Title: Macaca mulatta CLIP2 CAP-Gly domain containing linker protein 2

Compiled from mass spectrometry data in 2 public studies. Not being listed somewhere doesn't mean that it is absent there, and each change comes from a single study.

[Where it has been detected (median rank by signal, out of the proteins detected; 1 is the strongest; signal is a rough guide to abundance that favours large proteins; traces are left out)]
ovary	rank 1100 of 4400 (1 study)
hypothalamus	rank 1300 of 6100 (1 study)
supramarginal gyrus	rank 1400 of 6200 (1 study)
hippocampus	rank 1400 of 5800 (1 study)
frontal pole	rank 1400 of 6000 (1 study)
superior temporal gyrus	rank 1600 of 6000 (1 study)
pituitary gland	rank 1700 of 7200 (1 study)
thymus	rank 4200 of 6800 (1 study)
stomach	rank 4200 of 6600 (1 study)
lung	rank 4100 of 6200 (1 study)
adrenal gland	rank 4700 of 7100 (1 study)

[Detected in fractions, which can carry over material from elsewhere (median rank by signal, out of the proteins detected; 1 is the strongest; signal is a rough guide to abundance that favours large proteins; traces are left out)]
prefrontal cortex, heat-stable fraction	rank 150 of 1200 (1 study)